## Bacillus subtilis ftsY Signal recognition particle receptor FtsY

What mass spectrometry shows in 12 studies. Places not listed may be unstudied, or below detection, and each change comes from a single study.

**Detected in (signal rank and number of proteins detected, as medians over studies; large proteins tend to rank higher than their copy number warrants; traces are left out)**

cultured cells: rank 410 of 1700 (8 studies, middle half 360 to 500)
spores: rank 430 of 1500 (2 studies, 330 to 520)
pellicle biofilm: rank 670 of 2500 (1 study)
spores and germinating cells: rank 530 of 1500 (1 study)

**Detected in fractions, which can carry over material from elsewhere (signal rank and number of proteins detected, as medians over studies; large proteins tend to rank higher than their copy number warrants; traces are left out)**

cultured cells, soluble fraction: rank 320 of 1700 (1 study)